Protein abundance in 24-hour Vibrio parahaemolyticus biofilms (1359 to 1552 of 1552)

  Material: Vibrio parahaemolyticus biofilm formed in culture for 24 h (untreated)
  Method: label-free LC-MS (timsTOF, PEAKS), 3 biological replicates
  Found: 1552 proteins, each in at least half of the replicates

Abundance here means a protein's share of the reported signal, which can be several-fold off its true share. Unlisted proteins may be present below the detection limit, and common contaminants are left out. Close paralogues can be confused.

gene or accession,description,amount (ppm),seen in
NZ_MQUE01000003.1_prot_WP_021452981.1_36,beta-ketoacyl-ACP synthase,4.2,3/3
sfsA,DNA/RNA nuclease SfsA,4.2,3/3
vmeZ,multidrug efflux RND transporter permease subunit VmeZ,4.2,3/3
NZ_MQUE01000016.1_prot_WP_025535733.1_11,ABC transporter ATP-binding protein,4.1,3/3
putP,sodium/proline symporter PutP,4.1,3/3
mreC,rod shape-determining protein MreC,4.1,3/3
NZ_MQUE01000016.1_prot_WP_029805948.1_11,helix-turn-helix transcriptional regulator,4.1,3/3
NZ_MQUE01000015.1_prot_WP_029804420.1_78,TonB-dependent hemoglobin/transferrin/lactoferrin family receptor,4.1,3/3
NZ_MQUE01000014.1_prot_WP_029806411.1_68,PilZ domain-containing protein,4,3/3
NZ_MQUE01000017.1_prot_WP_029805604.1_12,YgiQ family radical SAM protein,4,3/3
NZ_MQUE01000032.1_prot_WP_005497519.1_38,amino acid ABC transporter permease,4,3/3
NZ_MQUE01000003.1_prot_WP_017448734.1_36,ATP-dependent DNA helicase,4,3/3
fliI,flagellar protein export ATPase FliI,4,3/3
flgH,flagellar basal body L-ring protein FlgH,4,3/3
NZ_MQUE01000020.1_prot_WP_025623567.1_22,TetR/AcrR family transcriptional regulator,4,3/3
dusB,tRNA dihydrouridine synthase DusB,4,3/3
NZ_MQUE01000002.1_prot_WP_029804782.1_18,patatin-like phospholipase family protein,3.9,2/3
NZ_MQUE01000003.1_prot_WP_029803733.1_35,glycine zipper 2TM domain-containing protein,3.9,3/3
NZ_MQUE01000002.1_prot_WP_020835443.1_19,substrate-binding domain-containing protein,3.9,3/3
NZ_MQUE01000006.1_prot_WP_005388453.1_42,MSHA biogenesis protein MshA,3.9,2/3
lnt,apolipoprotein N-acyltransferase,3.9,3/3
NZ_MQUE01000014.1_prot_WP_029806487.1_55,multifunctional CCA addition/repair protein,3.8,3/3
NZ_MQUE01000007.1_prot_WP_029845626.1_43,NAD(P)/FAD-dependent oxidoreductase,3.8,3/3
NZ_MQUE01000022.1_prot_WP_025504518.1_27,glutathione S-transferase,3.8,3/3
NZ_MQUE01000020.1_prot_WP_017448027.1_21,DUF2913 family protein,3.8,3/3
NZ_MQUE01000003.1_prot_WP_029806114.1_33,class I SAM-dependent methyltransferase,3.7,3/3
NZ_MQUE01000023.1_prot_WP_029806199.1_28,DUF411 domain-containing protein,3.7,3/3
rnt,ribonuclease T,3.6,3/3
gltB,glutamate synthase large subunit,3.5,3/3
NZ_MQUE01000048.1_prot_WP_005497562.1_41,GNAT family N-acetyltransferase,3.5,2/3
xerD,site-specific tyrosine recombinase XerD,3.5,3/3
NZ_MQUE01000018.1_prot_WP_025442319.1_15,ExeM/NucH family extracellular endonuclease,3.5,3/3
NZ_MQUE01000003.1_prot_WP_029804752.1_34,YdcF family protein,3.5,3/3
znuA,zinc ABC transporter substrate-binding protein ZnuA,3.5,3/3
NZ_MQUE01000002.1_prot_WP_005456059.1_18,bifunctional diguanylate cyclase/phosphodiesterase,3.5,3/3
NZ_MQUE01000016.1_prot_WP_005499777.1_89,flagellar brake protein,3.5,2/3
cobC,alpha-ribazole phosphatase,3.4,3/3
NZ_MQUE01000017.1_prot_WP_005481665.1_13,hypothetical protein,3.4,3/3
menD,2-succinyl-5-enolpyruvyl-6-hydroxy-3-cyclohexene-1-carboxylic-acid synthase,3.4,2/3
cmoM,tRNA uridine 5-oxyacetic acid(34) methyltransferase CmoM,3.4,2/3
NZ_MQUE01000008.1_prot_WP_005457739.1_45,RNA polymerase sigma factor FliA,3.4,2/3
NZ_MQUE01000020.1_prot_WP_005498481.1_25,methyl-accepting chemotaxis protein,3.4,3/3
metH,methionine synthase,3.3,3/3
NZ_MQUE01000016.1_prot_WP_029804444.1_91,aminotransferase class V-fold PLP-dependent enzyme,3.3,3/3
NZ_MQUE01000015.1_prot_WP_017447582.1_74,inosine/guanosine kinase,3.3,3/3
NZ_MQUE01000001.1_prot_WP_025510505.1_19,methyl-accepting chemotaxis protein,3.2,3/3
NZ_MQUE01000014.1_prot_WP_005489583.1_49,UbiX family flavin prenyltransferase,3.2,3/3
mnmC,bifunctional tRNA (5-methylaminomethyl-2-thiouridine)(34)-methyltransferase MnmD/FAD-dependent 5-carboxymethylaminomethyl-2-thiouridine(34) oxidoreductase MnmC,3.2,3/3
recD,exodeoxyribonuclease V subunit alpha,3.2,2/3
NZ_MQUE01000008.1_prot_WP_025574821.1_45,DUF3379 domain-containing protein,3.2,3/3
smrB,endonuclease SmrB,3.2,2/3
NZ_MQUE01000003.1_prot_WP_029804270.1_35,PilZ domain-containing protein,3.1,2/3
NZ_MQUE01000007.1_prot_WP_005478617.1_43,sigma-54 dependent transcriptional regulator,3.1,3/3
NZ_MQUE01000028.1_prot_WP_005458579.1_31,DUF3630 family protein,3.1,3/3
NZ_MQUE01000020.1_prot_WP_005463973.1_21,PTS sugar transporter subunit IIA,3.1,3/3
rnhA,ribonuclease HI,3.1,3/3
NZ_MQUE01000022.1_prot_WP_029804107.1_27,substrate-binding domain-containing protein,3.1,3/3
NZ_MQUE01000003.1_prot_WP_005495934.1_35,hypothetical protein,3.1,3/3
flgD,flagellar hook assembly protein FlgD,3.1,3/3
NZ_MQUE01000016.1_prot_WP_021821156.1_10,6-phospho-beta-glucosidase,3,2/3
NZ_MQUE01000023.1_prot_WP_005382013.1_28,membrane protein,3,3/3
NZ_MQUE01000002.1_prot_WP_005478552.1_17,aspartate kinase,3,2/3
glgB,1 4-alpha-glucan branching protein GlgB,3,3/3
NZ_MQUE01000020.1_prot_WP_005463961.1_21,LacI family DNA-binding transcriptional regulator,3,3/3
NZ_MQUE01000002.1_prot_WP_005462584.1_18,ABC transporter ATP-binding protein,2.9,3/3
ampD,1 6-anhydro-N-acetylmuramyl-L-alanine amidase AmpD,2.9,3/3
NZ_MQUE01000016.1_prot_WP_005460779.1_12,RpiB/LacA/LacB family sugar-phosphate isomerase,2.9,3/3
hisG,ATP phosphoribosyltransferase,2.9,2/3
NZ_MQUE01000020.1_prot_WP_005464009.1_21,hypothetical protein,2.9,3/3
flgJ,flagellar assembly peptidoglycan hydrolase FlgJ,2.9,3/3
NZ_MQUE01000004.1_prot_WP_029804281.1_40,argininosuccinate synthase,2.8,2/3
NZ_MQUE01000003.1_prot_WP_005462302.1_33,glycine zipper 2TM domain-containing protein,2.8,2/3
sstT,serine/threonine transporter SstT,2.8,3/3
lpxC,UDP-3-O-acyl-N-acetylglucosamine deacetylase,2.8,2/3
NZ_MQUE01000001.1_prot_WP_020903727.1_20,GNAT family N-acetyltransferase,2.8,2/3
cobB,NAD-dependent protein deacylase,2.8,3/3
NZ_MQUE01000015.1_prot_WP_024701251.1_77,SgrR family transcriptional regulator,2.7,3/3
NZ_MQUE01000001.1_prot_WP_029805262.1_18,siroheme synthase,2.7,3/3
NZ_MQUE01000017.1_prot_WP_005479510.1_14,mechanosensitive ion channel,2.7,2/3
nhaR,transcriptional activator NhaR,2.7,3/3
ccmI,c-type cytochrome biogenesis protein CcmI,2.6,2/3
NZ_MQUE01000022.1_prot_WP_029805920.1_26,NUDIX hydrolase,2.6,2/3
sapA,peptide ABC transporter substrate-binding protein SapA,2.6,3/3
NZ_MQUE01000020.1_prot_WP_005482675.1_24,YaeQ family protein,2.6,3/3
moeB,molybdopterin-synthase adenylyltransferase MoeB,2.6,2/3
acpS,holo-ACP synthase,2.6,2/3
queE,7-carboxy-7-deazaguanine synthase QueE,2.5,2/3
rseP,sigma E protease regulator RseP,2.5,2/3
rppH,RNA pyrophosphohydrolase,2.5,3/3
NZ_MQUE01000001.1_prot_WP_029805044.1_15,Lon protease family protein,2.5,3/3
NZ_MQUE01000023.1_prot_WP_021822948.1_29,GGDEF domain-containing protein,2.5,3/3
NZ_MQUE01000027.1_prot_WP_021823275.1_31,D-2-hydroxyacid dehydrogenase,2.5,2/3
fliO,flagellar biosynthetic protein FliO,2.5,2/3
barA,two-component sensor histidine kinase BarA,2.4,3/3
NZ_MQUE01000020.1_prot_WP_005457535.1_23,chemotaxis protein,2.4,3/3
ilvC,ketol-acid reductoisomerase,2.4,2/3
NZ_MQUE01000016.1_prot_WP_005464845.1_11,type I secretion system permease/ATPase,2.4,3/3
flgN,flagellar export chaperone FlgN,2.4,2/3
NZ_MQUE01000020.1_prot_WP_005463941.1_22,NUDIX domain-containing protein,2.4,3/3
NZ_MQUE01000027.1_prot_WP_005456454.1_31,DUF416 family protein,2.3,2/3
tcdA,tRNA cyclic N6-threonylcarbamoyladenosine(37) synthase TcdA,2.3,3/3
NZ_MQUE01000017.1_prot_WP_017447818.1_14,DUF1315 family protein,2.3,3/3
NZ_MQUE01000016.1_prot_WP_029804232.1_88,MerR family transcriptional regulator,2.3,3/3
NZ_MQUE01000003.1_prot_WP_005462601.1_33,hypothetical protein,2.3,3/3
NZ_MQUE01000003.1_prot_WP_023624124.1_36,beta-ketoacyl synthase chain length factor,2.2,3/3
NZ_MQUE01000018.1_prot_WP_005458134.1_15,phosphoribulokinase,2.2,3/3
NZ_MQUE01000003.1_prot_WP_029804370.1_36,beta-ketoacyl-,2.2,2/3
NZ_MQUE01000017.1_prot_WP_005494552.1_13,Maf-like protein,2.2,2/3
NZ_MQUE01000016.1_prot_WP_005458380.1_10,dicarboxylate/amino acid:cation symporter,2.2,3/3
NZ_MQUE01000003.1_prot_WP_005478908.1_34,DUF2750 domain-containing protein,2.2,2/3
NZ_MQUE01000003.1_prot_WP_029804355.1_36,NAD(P)/FAD-dependent oxidoreductase,2.1,2/3
NZ_MQUE01000008.1_prot_WP_005457625.1_45,ATP-binding protein,2.1,3/3
NZ_MQUE01000018.1_prot_WP_025524566.1_14,protein-disulfide reductase DsbD,2.1,2/3
NZ_MQUE01000017.1_prot_WP_005397228.1_14,PAS domain-containing protein,2,2/3
mutL,DNA mismatch repair endonuclease MutL,2,2/3
hisD,histidinol dehydrogenase,2,2/3
NZ_MQUE01000007.1_prot_WP_029805386.1_43,EAL domain-containing protein,2,2/3
phnR,phosphonate utilization transcriptional regulator PhnR,1.9,2/3
NZ_MQUE01000023.1_prot_WP_024703717.1_29,hypothetical protein,1.9,3/3
ribF,bifunctional riboflavin kinase/FAD synthetase,1.9,2/3
NZ_MQUE01000035.1_prot_WP_005480876.1_39,RNA-binding protein,1.9,2/3
NZ_MQUE01000007.1_prot_WP_023583840.1_43,TatD family hydrolase,1.9,3/3
znuC,zinc ABC transporter ATP-binding protein ZnuC,1.8,2/3
NZ_MQUE01000002.1_prot_WP_005461276.1_18,ABC transporter ATP-binding protein,1.8,3/3
NZ_MQUE01000009.1_prot_WP_005448240.1_45,type II toxin-antitoxin system Phd/YefM family antitoxin,1.8,2/3
NZ_MQUE01000015.1_prot_WP_029804423.1_79,LysR family transcriptional regulator,1.8,3/3
rnhB,ribonuclease HII,1.8,2/3
NZ_MQUE01000002.1_prot_WP_024699363.1_19,DJ-1/PfpI family protein,1.8,2/3
NZ_MQUE01000020.1_prot_WP_005481267.1_25,GNAT family N-acetyltransferase,1.8,3/3
NZ_MQUE01000017.1_prot_WP_005453959.1_13,hypothetical protein,1.7,2/3
lptG,LPS export ABC transporter permease LptG,1.7,2/3
recG,ATP-dependent DNA helicase RecG,1.7,2/3
NZ_MQUE01000022.1_prot_WP_005373242.1_28,MerR family DNA-binding transcriptional regulator,1.7,3/3
NZ_MQUE01000016.1_prot_WP_005462897.1_90,ATP-binding protein,1.6,2/3
NZ_MQUE01000007.1_prot_WP_029804910.1_43,gluconokinase,1.6,3/3
NZ_MQUE01000016.1_prot_WP_005499797.1_90,carbonic anhydrase,1.6,2/3
vmeE,multidrug efflux RND transporter periplasmic adaptor subunit VmeE,1.6,3/3
fkpB,FKBP-type peptidyl-prolyl cis-trans isomerase,1.6,2/3
NZ_MQUE01000016.1_prot_WP_031817187.1_11,hypothetical protein,1.5,3/3
NZ_MQUE01000016.1_prot_WP_029804679.1_11,hypothetical protein,1.5,2/3
NZ_MQUE01000042.1_prot_WP_029805905.1_41,RNase III inhibitor,1.5,3/3
fadI,acetyl-CoA C-acyltransferase FadI,1.5,2/3
nth,endonuclease III,1.5,2/3
NZ_MQUE01000020.1_prot_WP_029805121.1_25,Crp/Fnr family transcriptional regulator,1.4,2/3
NZ_MQUE01000020.1_prot_WP_029805804.1_25,AcfA family outer membrane beta-barrel protein,1.4,3/3
NZ_MQUE01000006.1_prot_WP_029806144.1_42,bifunctional helix-turn-helix transcriptional regulator/GNAT family N-acetyltransferase,1.4,2/3
NZ_MQUE01000003.1_prot_WP_025611268.1_34,alpha-galactosidase,1.4,2/3
NZ_MQUE01000003.1_prot_WP_005454901.1_32,response regulator,1.4,2/3
NZ_MQUE01000016.1_prot_WP_005458360.1_10,copper chaperone PCu(A)C,1.3,3/3
dapF,diaminopimelate epimerase,1.3,3/3
NZ_MQUE01000003.1_prot_WP_005481863.1_35,YeaH/YhbH family protein,1.3,2/3
rpoS,RNA polymerase sigma factor RpoS,1.3,2/3
NZ_MQUE01000003.1_prot_WP_029803863.1_36,Slp family lipoprotein,1.3,2/3
NZ_MQUE01000003.1_prot_WP_029806186.1_36,hypothetical protein,1.3,2/3
pstB,phosphate ABC transporter ATP-binding protein PstB,1.2,2/3
NZ_MQUE01000015.1_prot_WP_029805739.1_73,sigma-54 dependent transcriptional regulator,1.2,3/3
NZ_MQUE01000001.1_prot_WP_005396171.1_11,twin-arginine translocation signal domain-containing protein,1.2,2/3
NZ_MQUE01000020.1_prot_WP_005462112.1_24,VF530 family DNA-binding protein,1.2,2/3
NZ_MQUE01000015.1_prot_WP_005455385.1_76,outer membrane protein transport protein,1.1,2/3
NZ_MQUE01000034.1_prot_WP_029803894.1_39,VWA domain-containing protein,1.1,3/3
NZ_MQUE01000016.1_prot_WP_029803556.1_98,ferredoxin--NADP reductase,1.1,2/3
rsfS,ribosome silencing factor,1.1,3/3
NZ_MQUE01000002.1_prot_WP_029806236.1_20,AbgT family transporter,1.1,2/3
NZ_MQUE01000022.1_prot_WP_025540540.1_27,DUF4136 domain-containing protein,1.1,2/3
cueR,Cu(I)-responsive transcriptional regulator,1.1,2/3
zntR,Zn(2+)-responsive transcriptional regulator,1.1,2/3
uvrC,excinuclease ABC subunit UvrC,1.1,2/3
NZ_MQUE01000020.1_prot_WP_029805156.1_25,HAD family phosphatase,1,2/3
NZ_MQUE01000019.1_prot_WP_021449456.1_17,beta-phosphoglucomutase family hydrolase,1,2/3
NZ_MQUE01000023.1_prot_WP_005454020.1_28,flagellar basal body P-ring protein FlgI,1,3/3
asnC,transcriptional regulator AsnC,1,2/3
NZ_MQUE01000020.1_prot_WP_005462089.1_24,DEAD/DEAH box helicase,0.97,2/3
truC,tRNA pseudouridine(65) synthase TruC,0.95,2/3
mutM,bifunctional DNA-formamidopyrimidine glycosylase/DNA-(apurinic or apyrimidinic site) lyase,0.88,2/3
lptC,LPS export ABC transporter periplasmic protein LptC,0.82,2/3
NZ_MQUE01000002.1_prot_WP_005494030.1_18,phosphoglucomutase/phosphomannomutase family protein,0.81,2/3
NZ_MQUE01000020.1_prot_WP_029803745.1_22,hypothetical protein,0.75,2/3
NZ_MQUE01000020.1_prot_WP_025521448.1_23,nicotinate-nicotinamide nucleotide adenylyltransferase,0.7,2/3
NZ_MQUE01000022.1_prot_WP_005463721.1_27,response regulator transcription factor,0.69,2/3
NZ_MQUE01000006.1_prot_WP_005497276.1_42,type II secretion system protein GspM,0.67,2/3
NZ_MQUE01000002.1_prot_WP_005490392.1_18,SCP2 domain-containing protein,0.63,2/3
NZ_MQUE01000018.1_prot_WP_015297432.1_14,potassium/proton antiporter,0.63,2/3
norR,nitric oxide reductase transcriptional regulator NorR,0.62,2/3
priA,primosomal protein N',0.61,2/3
NZ_MQUE01000016.1_prot_WP_005480162.1_10,membrane protein,0.6,2/3
vcrH,SycD/LcrH family type III secretion system chaperone VcrH,0.48,2/3
NZ_MQUE01000016.1_prot_WP_005484213.1_98,AI-2E family transporter,0.47,2/3
galM,galactose-1-epimerase,0.46,2/3
NZ_MQUE01000034.1_prot_WP_005499689.1_38,glutathione S-transferase,0.44,2/3
NZ_MQUE01000002.1_prot_WP_005461251.1_18,response regulator,0.44,2/3
NZ_MQUE01000003.1_prot_WP_029806112.1_34,TIGR01621 family pseudouridine synthase,0.39,2/3
ribD,bifunctional diaminohydroxyphosphoribosylaminopyrimidine deaminase/5-amino-6-(5-phosphoribosylamino)uracil reductase RibD,0.39,2/3
NZ_MQUE01000032.1_prot_WP_029804728.1_37,DUF2860 domain-containing protein,0.33,2/3
NZ_MQUE01000042.1_prot_WP_029804391.1_40,ABC transporter substrate-binding protein,0.32,2/3